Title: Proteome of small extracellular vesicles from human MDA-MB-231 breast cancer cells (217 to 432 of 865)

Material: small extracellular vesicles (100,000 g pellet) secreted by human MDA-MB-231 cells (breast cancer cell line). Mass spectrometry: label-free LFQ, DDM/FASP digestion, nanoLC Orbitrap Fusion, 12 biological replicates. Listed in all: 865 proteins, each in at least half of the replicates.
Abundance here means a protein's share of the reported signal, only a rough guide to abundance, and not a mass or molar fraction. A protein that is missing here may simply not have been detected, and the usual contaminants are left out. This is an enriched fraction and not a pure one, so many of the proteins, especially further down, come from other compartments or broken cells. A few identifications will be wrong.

rank	gene	name	share (%)	found in	usual location
217	DNPEP	Aspartyl aminopeptidase	0.047	12/12	cytoplasm
218	GNB2	Guanine nucleotide-binding protein G(I)/G(S)/G(T) subunit beta-2	0.047	12/12	cytoplasm and perinuclear region
219	KRT8	Keratin, type II cytoskeletal 8	0.046	12/12	cytoplasm and nucleus
220	RPS26/RPS26P11	Small ribosomal subunit protein eS26	0.045	12/12	cytoplasm and cytosol
221	RPL18A	Large ribosomal subunit protein eL20	0.045	12/12	cytoplasm
222	VPS37B	Vacuolar protein sorting-associated protein 37B	0.045	12/12	late endosome membrane
223	RCN1	Reticulocalbin-1	0.045	12/12	endoplasmic reticulum
224	NRAS	GTPase NRas	0.045	12/12	cell membrane and Golgi
225	LSR	Lipolysis-stimulated lipoprotein receptor	0.045	12/12	cell membrane and cell junction
226	CALU	Calumenin	0.045	12/12	endoplasmic reticulum and Golgi
227	EPHX1	Epoxide hydrolase 1	0.044	12/12	microsome membrane and endoplasmic reticulum
228	EPCAM	Epithelial cell adhesion molecule	0.044	12/12	lateral cell membrane and cell junction
229	CDC42	Cell division control protein 42 homolog	0.044	12/12	cell membrane and cytoplasm
230	RAB10	Ras-related protein Rab-10	0.044	12/12	cytoplasmic vesicle membrane and Golgi
231	F11R	Junctional adhesion molecule A	0.043	12/12	cell junction and tight junction
232	RAB11B	Ras-related protein Rab-11B	0.043	12/12	recycling endosome membrane and cytoplasmic vesicle
233	IQGAP1	Ras GTPase-activating-like protein IQGAP1	0.043	12/12	cell membrane and nucleus
234	ERP29	Endoplasmic reticulum resident protein 29	0.042	12/12	endoplasmic reticulum and melanosome
235	ERO1A	ERO1-like protein alpha	0.042	12/12	endoplasmic reticulum and Golgi
236	EEF1G	Elongation factor 1-gamma	0.042	12/12	
237	RPL15	Large ribosomal subunit protein eL15	0.041	12/12	cytoplasm
238	UGGT1	UDP-glucose:glycoprotein glucosyltransferase 1	0.041	12/12	endoplasmic reticulum
239	DHX9	ATP-dependent RNA helicase A	0.04	12/12	nucleus and nucleoplasm
240	ERP44	Endoplasmic reticulum resident protein 44	0.04	12/12	endoplasmic reticulum
241	MYO1C	Unconventional myosin-Ic	0.039	12/12	cytoplasm and nucleus
242	ACTR3	Actin-related protein 3	0.039	12/12	cytoplasm and cytoskeleton
243	TMED7	Transmembrane emp24 domain-containing protein 7	0.038	12/12	endoplasmic reticulum and Golgi
244	PSMB1	Proteasome subunit beta type-1	0.038	12/12	cytoplasm and nucleus
245	SERPINB5	Serpin B5	0.037	12/12	secreted and extracellular space
246	PRDX4	Peroxiredoxin-4	0.037	12/12	cytoplasm and endoplasmic reticulum
247	ATP1B1	Sodium/potassium-transporting ATPase subunit beta-1	0.037	12/12	cell membrane and apical cell membrane
248	CTNNA1	Catenin alpha-1	0.036	12/12	cytoplasm and cytoskeleton
249	ACTR2	Actin-related protein 2	0.036	12/12	cytoplasm and cytoskeleton
250	SLC2A1	Solute carrier family 2, facilitated glucose transporter member 1	0.036	12/12	cell membrane and melanosome
251	CD63	CD63 antigen	0.036	11/12	cell membrane and lysosome
252	EBP	3-beta-hydroxysteroid-Delta(8),Delta(7)-isomerase	0.036	12/12	endoplasmic reticulum and nucleus
253	MACROH2A1	Core histone macro-H2A.1	0.036	12/12	nucleus and chromosome
254	PSMA1	Proteasome subunit alpha type-1	0.035	12/12	cytoplasm and nucleus
255	SSR4	Translocon-associated protein subunit delta	0.035	12/12	endoplasmic reticulum
256	SEPTIN2	Septin-2	0.035	12/12	cytoplasm and cytoskeleton
257	CDCP1	CUB domain-containing protein 1	0.035	12/12	cell membrane and secreted
258	PSMA7	Proteasome subunit alpha type-7	0.035	12/12	cytoplasm and nucleus
259	MYO1B	Unconventional myosin-Ib	0.035	12/12	
260	MVB12A	Multivesicular body subunit 12A	0.035	12/12	cytoplasm and nucleus
261	PRDX1	Peroxiredoxin-1	0.035	12/12	cytoplasm and melanosome
262	SLC44A1	Choline transporter-like protein 1	0.034	12/12	cell membrane and mitochondrion
263	EHD1	EH domain-containing protein 1	0.034	12/12	recycling endosome membrane and early endosome membrane
264	LGALS1	Galectin-1	0.034	12/12	secreted and extracellular space
265	TMED2	Transmembrane emp24 domain-containing protein 2	0.034	12/12	cytoplasmic vesicle membrane and cytoplasmic vesicle
266	RPL27A	Large ribosomal subunit protein uL15	0.034	12/12	cytoplasm
267	SFN	14-3-3 protein sigma	0.033	12/12	cytoplasm and nucleus
268	TAGLN2	Transgelin-2	0.033	12/12	
269	CTNND1	Catenin delta-1	0.033	12/12	cell junction and adherens junction
270	RPS6	Small ribosomal subunit protein eS6	0.033	12/12	cytoplasm and nucleus
271	SCAMP3	Secretory carrier-associated membrane protein 3	0.033	12/12	membrane
272	NNMT	Nicotinamide N-methyltransferase	0.033	12/12	cytoplasm
273	LARS1	Leucine--tRNA ligase, cytoplasmic	0.032	12/12	cytoplasm
274	PSMB6	Proteasome subunit beta type-6	0.032	12/12	cytoplasm and nucleus
275	PSMA2	Proteasome subunit alpha type-2	0.032	12/12	cytoplasm and nucleus
276	RPL10	Large ribosomal subunit protein uL16	0.032	12/12	cytoplasm
277	PLOD2	Procollagen-lysine,2-oxoglutarate 5-dioxygenase 2	0.031	12/12	rough endoplasmic reticulum membrane
278	HNRNPU	Heterogeneous nuclear ribonucleoprotein U	0.031	12/12	nucleus and chromosome
279	PPP1CC	Serine/threonine-protein phosphatase PP1-gamma catalytic subunit	0.031	12/12	cytoplasm and nucleus
280	COPA	Coatomer subunit alpha	0.031	12/12	cytoplasm and Golgi
281	AXL	Tyrosine-protein kinase receptor UFO	0.031	12/12	cell membrane
282	RPL5	Large ribosomal subunit protein uL18	0.031	12/12	cytoplasm and nucleus
283	PTGES	Prostaglandin E synthase	0.031	12/12	membrane and cytoplasm
284	ITGA5	Integrin alpha-5	0.031	12/12	cell membrane and cell junction
285	IDH1	Isocitrate dehydrogenase [NADP] cytoplasmic	0.031	12/12	cytoplasm and cytosol
286	GNG12	Guanine nucleotide-binding protein G(I)/G(S)/G(O) subunit gamma-12	0.031	12/12	cell membrane
287	MYH10	Myosin-10	0.03	12/12	cell projection and lamellipodium
288	GPI	Glucose-6-phosphate isomerase	0.03	12/12	cytoplasm and secreted
289	TOP1	DNA topoisomerase 1	0.03	12/12	nucleus and nucleolus
290	GLG1	Golgi apparatus protein 1	0.03	12/12	Golgi and cytoplasm
291	RAB1A	Ras-related protein Rab-1A	0.03	12/12	Golgi and endoplasmic reticulum
292	GNAI3	Guanine nucleotide-binding protein G(i) subunit alpha-3	0.03	12/12	cytoplasm and cell membrane
293	ALDH16A1	Aldehyde dehydrogenase family 16 member A1	0.03	12/12	
294	GDI2	Rab GDP dissociation inhibitor beta	0.03	12/12	cytoplasm and membrane
295	PSMD11	26S proteasome non-ATPase regulatory subunit 11	0.03	12/12	nucleus and cytoplasm
296	PROC	Vitamin K-dependent protein C	0.03	11/12	secreted and Golgi
297	THBS1	Thrombospondin-1	0.029	12/12	secreted and cell surface
298	DSP	Desmoplakin	0.029	12/12	cell junction and desmosome
299	MPZL1	Myelin protein zero-like protein 1	0.029	12/12	membrane
300	PSMD2	26S proteasome non-ATPase regulatory subunit 2	0.028	12/12	
301	APMAP	Adipocyte plasma membrane-associated protein	0.028	12/12	membrane
302	SCARB1	Scavenger receptor class B member 1	0.028	12/12	cell membrane and membrane
303	SLC29A1	Equilibrative nucleoside transporter 1	0.028	12/12	basolateral cell membrane and apical cell membrane
304	PSMA4	Proteasome subunit alpha type-4	0.027	12/12	cytoplasm and nucleus
305	RPL21	Large ribosomal subunit protein eL21	0.027	12/12	cytoplasm and cytosol
306	NCSTN	Nicastrin	0.027	12/12	membrane and cytoplasmic vesicle membrane
307	IMPDH2	Inosine-5'-monophosphate dehydrogenase 2	0.027	12/12	cytoplasm and nucleus
308	DSG3	Desmoglein-3	0.027	12/12	cell membrane and cell junction
309	EHD4	EH domain-containing protein 4	0.027	12/12	early endosome membrane and recycling endosome membrane
310	VAMP2	Vesicle-associated membrane protein 2	0.027	12/12	cytoplasmic vesicle and secretory vesicle
311	RPL13A	Large ribosomal subunit protein uL13	0.027	12/12	cytoplasm
312	PELP1	Proline-, glutamic acid- and leucine-rich protein 1	0.026	12/12	nucleus and nucleolus
313	SLC7A1	High affinity cationic amino acid transporter 1	0.026	12/12	cell membrane
314	MANF	Mesencephalic astrocyte-derived neurotrophic factor	0.026	12/12	secreted and endoplasmic reticulum
315	CTSD	Cathepsin D	0.026	12/12	lysosome and melanosome
316	YWHAG	14-3-3 protein gamma	0.026	12/12	cytoplasm and cytosol
317	YWHAH	14-3-3 protein eta	0.026	12/12	
318	SSR1	Translocon-associated protein subunit alpha	0.025	12/12	endoplasmic reticulum
319	REEP5	Receptor expression-enhancing protein 5	0.025	12/12	endoplasmic reticulum and sarcoplasmic reticulum membrane
320	ACACA	Acetyl-CoA carboxylase 1	0.025	12/12	cytoplasm and cytosol
321	RPS18	Small ribosomal subunit protein uS13	0.025	12/12	cytoplasm
322	STT3A	Dolichyl-diphosphooligosaccharide--protein glycosyltransferase subunit STT3A	0.025	12/12	endoplasmic reticulum
323	ATP2B1	Plasma membrane calcium-transporting ATPase 1	0.025	12/12	cell membrane and basolateral cell membrane
324	MYL6	Myosin light polypeptide 6	0.025	12/12	
325	PLEK	Pleckstrin	0.024	12/12	
326	NME1	Nucleoside diphosphate kinase A	0.024	12/12	cytoplasm and nucleus
327	RPLP0/RPLP0P6	Large ribosomal subunit protein uL10	0.024	12/12	nucleus and cytoplasm
328	CAD	Multifunctional protein CAD	0.024	12/12	cytoplasm and nucleus
329	TGFBI	Transforming growth factor-beta-induced protein ig-h3	0.024	12/12	secreted and extracellular space
330	PSMD13	26S proteasome non-ATPase regulatory subunit 13	0.024	12/12	
331	TIMP1	Metalloproteinase inhibitor 1	0.024	12/12	secreted
332	CLIC4	Chloride intracellular channel protein 4	0.024	12/12	cytoplasm and cytoskeleton
333	RAB7A	Ras-related protein Rab-7a	0.024	12/12	cytoplasmic vesicle and phagosome membrane
334	APRT	Adenine phosphoribosyltransferase	0.023	12/12	cytoplasm
335	PLOD1	Procollagen-lysine,2-oxoglutarate 5-dioxygenase 1	0.023	12/12	rough endoplasmic reticulum membrane
336	PPP2CA	Serine/threonine-protein phosphatase 2A catalytic subunit alpha isoform	0.023	12/12	cytoplasm and nucleus
337	RPS24	Small ribosomal subunit protein eS24	0.023	12/12	cytoplasm and nucleus
338	NCKAP1	Nck-associated protein 1	0.023	11/12	cell membrane and cell projection
339	NPTN	Neuroplastin	0.023	12/12	cell membrane and postsynaptic density
340	ATRN	Attractin	0.023	12/12	cell membrane and secreted
341	TTYH3	Protein tweety homolog 3	0.023	12/12	cell membrane
342	HLA-B	HLA class I histocompatibility antigen, B alpha chain	0.023	12/12	cell membrane and endoplasmic reticulum
343	COPB2	Coatomer subunit beta'	0.023	12/12	cytoplasm and cytosol
344	COPB1	Coatomer subunit beta	0.022	7/12	cytoplasm and Golgi
345	PLSCR3	Phospholipid scramblase 3	0.022	12/12	mitochondrion and nucleus
346	IST1	IST1 homolog	0.022	12/12	cytoplasmic vesicle and cytoplasm
347	VCL	Vinculin	0.022	12/12	cell membrane and cell junction
348	AVIL	Advillin	0.022	12/12	cytoplasm and cytoskeleton
349	RPL35A	Large ribosomal subunit protein eL33	0.022	12/12	cytoplasm
350	DDOST	Dolichyl-diphosphooligosaccharide--protein glycosyltransferase 48 kDa subunit	0.022	12/12	endoplasmic reticulum
351	PSMA3	Proteasome subunit alpha type-3	0.022	12/12	cytoplasm and nucleus
352	ATL3	Atlastin-3	0.022	12/12	endoplasmic reticulum
353	TSPAN9	Tetraspanin-9	0.022	12/12	membrane
354	PSMC5	26S proteasome regulatory subunit 8	0.022	12/12	cytoplasm and nucleus
355	FDPS	Farnesyl pyrophosphate synthase	0.022	12/12	cytoplasm
356	DDX3X/DDX3Y	ATP-dependent RNA helicase DDX3X	0.022	12/12	cell membrane and nucleus
357	SLC44A2	Choline transporter-like protein 2	0.021	12/12	cell membrane and mitochondrion
358	RNPEP	Aminopeptidase B	0.021	12/12	secreted
359	F3	Tissue factor	0.021	12/12	membrane and secreted
360	PSMC1	26S proteasome regulatory subunit 4	0.021	11/12	cytoplasm and nucleus
361	RAB14	Ras-related protein Rab-14	0.021	12/12	recycling endosome and early endosome membrane
362	DERA	Deoxyribose-phosphate aldolase	0.021	12/12	cytoplasm and cytoplasmic granule
363	RPL24	Large ribosomal subunit protein eL24	0.021	12/12	cytoplasm
364	CKMT1A	Creatine kinase U-type, mitochondrial	0.021	12/12	mitochondrion
365	RPL32	Large ribosomal subunit protein eL32	0.021	12/12	cytoplasm
366	LAMP1	Lysosome-associated membrane glycoprotein 1	0.02	12/12	lysosome and endosome membrane
367	F10	Coagulation factor X	0.02	12/12	secreted
368	SLC43A3	Equilibrative nucleobase transporter 1	0.02	11/12	basolateral cell membrane
369	YWHAQ	14-3-3 protein theta	0.02	12/12	cytoplasm
370	ILK	Scaffold protein ILK	0.02	12/12	cell junction and focal adhesion
371	TUBB6	Tubulin beta-6 chain	0.02	10/12	cytoplasm and cytoskeleton
372	RPL7A	Large ribosomal subunit protein eL8	0.02	12/12	cytoplasm
373	SLC30A1	Proton-coupled zinc antiporter SLC30A1	0.02	12/12	cell membrane and basolateral cell membrane
374	PRDX6	Peroxiredoxin-6	0.019	12/12	cytoplasm and lysosome
375	ADAM9	Disintegrin and metalloproteinase domain-containing protein 9	0.019	12/12	cell membrane and secreted
376	SURF4	Surfeit locus protein 4	0.019	12/12	endoplasmic reticulum and Golgi
377	SLC38A2	Sodium-coupled neutral amino acid symporter 2	0.019	12/12	cell membrane
378	PAICS	Bifunctional phosphoribosylaminoimidazole carboxylase/phosphoribosylaminoimidazole succinocarboxamide synthetase	0.019	12/12	
379	SYPL1	Synaptophysin-like protein 1	0.019	9/12	cytoplasmic vesicle membrane and melanosome
380	YWHAB	14-3-3 protein beta/alpha	0.019	12/12	cytoplasm and melanosome
381	HSPA4	Heat shock 70 kDa protein 4	0.019	12/12	cytoplasm
382	CNP	2',3'-cyclic-nucleotide 3'-phosphodiesterase	0.019	11/12	membrane and melanosome
383	PSMD3	26S proteasome non-ATPase regulatory subunit 3	0.019	12/12	
384	RALA	Ras-related protein Ral-A	0.019	12/12	cell membrane and cleavage furrow
385	PARP1	Poly [ADP-ribose] polymerase 1	0.018	12/12	chromosome and nucleus
386	SDC1	Syndecan-1	0.018	12/12	membrane and secreted
387	FTH1	Ferritin heavy chain	0.018	12/12	cytoplasm and lysosome
388	ATIC	Bifunctional purine biosynthesis protein ATIC	0.018	12/12	cytoplasm and cytosol
389	RPS23	Small ribosomal subunit protein uS12	0.018	11/12	cytoplasm and cytosol
390	HSPB1	Heat shock protein beta-1	0.018	12/12	cytoplasm and nucleus
391	PSMC3	26S proteasome regulatory subunit 6A	0.018	12/12	cytoplasm and nucleus
392	ST14	Suppressor of tumorigenicity 14 protein	0.018	12/12	membrane
393	PSMB2	Proteasome subunit beta type-2	0.018	12/12	cytoplasm and nucleus
394	KRT19	Keratin, type I cytoskeletal 19	0.018	12/12	
395	ARF6	ADP-ribosylation factor 6	0.018	12/12	cytoplasm and cytosol
396	CD46	Membrane cofactor protein	0.018	12/12	cytoplasmic vesicle and secretory vesicle
397	SLC38A1	Sodium-coupled neutral amino acid symporter 1	0.018	12/12	cell membrane
398	PEF1	Peflin	0.018	12/12	cytoplasm and endoplasmic reticulum
399	MGST1	Microsomal glutathione S-transferase 1	0.017	12/12	endoplasmic reticulum and mitochondrion
400	PSMB5	Proteasome subunit beta type-5	0.017	12/12	cytoplasm and nucleus
401	AHNAK	Neuroblast differentiation-associated protein AHNAK	0.017	12/12	nucleus
402	CPD	Carboxypeptidase D	0.017	12/12	cell membrane
403	PLS3	Plastin-3	0.017	12/12	cytoplasm
404	DNAJA1	DnaJ homolog subfamily A member 1	0.017	12/12	membrane and cytoplasm
405	EPHA2	Ephrin type-A receptor 2	0.017	12/12	cell membrane and cell projection
406	CAPZB	F-actin-capping protein subunit beta	0.017	12/12	cytoplasm and cytoskeleton
407	SYNGR2	Synaptogyrin-2	0.017	12/12	cytoplasmic vesicle membrane and cytoplasmic vesicle
408	EPS8L2	Epidermal growth factor receptor kinase substrate 8-like protein 2	0.016	12/12	cytoplasm and cell projection
409	DARS1	Aspartate--tRNA ligase, cytoplasmic	0.016	12/12	cytoplasm and cytosol
410	RRAS2	Ras-related protein R-Ras2	0.016	12/12	cell membrane and Golgi
411	DHCR7	7-dehydrocholesterol reductase	0.016	12/12	endoplasmic reticulum
412	CYFIP1	Cytoplasmic FMR1-interacting protein 1	0.016	12/12	cytoplasm and perinuclear region
413	TUBB3	Tubulin beta-3 chain	0.016	12/12	cytoplasm and cytoskeleton
414	ASPH	Aspartyl/asparaginyl beta-hydroxylase	0.016	12/12	endoplasmic reticulum and sarcoplasmic reticulum membrane
415	ACTN1	Alpha-actinin-1	0.016	12/12	cytoplasm and cytoskeleton
416	RPS15A	Small ribosomal subunit protein uS8	0.016	12/12	cytoplasm and nucleus
417	TMEM33	Transmembrane protein 33	0.016	12/12	endoplasmic reticulum and melanosome
418	TMX1	Thioredoxin-related transmembrane protein 1	0.016	11/12	endoplasmic reticulum and mitochondrion
419	PLOD3	Multifunctional procollagen lysine hydroxylase and glycosyltransferase LH3	0.016	12/12	rough endoplasmic reticulum and endoplasmic reticulum
420	SDC4	Syndecan-4	0.016	12/12	membrane and secreted
421	PYGL	Glycogen phosphorylase, liver form	0.016	12/12	cytoplasm and cytosol
422	RPLP2	Large ribosomal subunit protein P2	0.016	12/12	
423	RPL28	Large ribosomal subunit protein eL28	0.016	12/12	cytoplasm
424	C1R/C1RL	Complement C1r subcomponent	0.016	11/12	secreted and cell surface
425	HSD17B12	Very-long-chain 3-oxoacyl-CoA reductase	0.015	12/12	endoplasmic reticulum
426	TEX10	Testis-expressed protein 10	0.015	12/12	nucleus and nucleoplasm
427	PSMC2	26S proteasome regulatory subunit 7	0.015	12/12	cytoplasm
428	P4HA1	Prolyl 4-hydroxylase subunit alpha-1	0.015	12/12	endoplasmic reticulum
429	MYDGF	Myeloid-derived growth factor	0.015	11/12	secreted and endoplasmic reticulum
430	RPL9	Large ribosomal subunit protein uL6	0.015	12/12	cytoplasm
431	PSMC6	26S proteasome regulatory subunit 10B	0.015	12/12	cytoplasm and nucleus
432	BROX	BRO1 domain-containing protein BROX	0.015	12/12	nucleus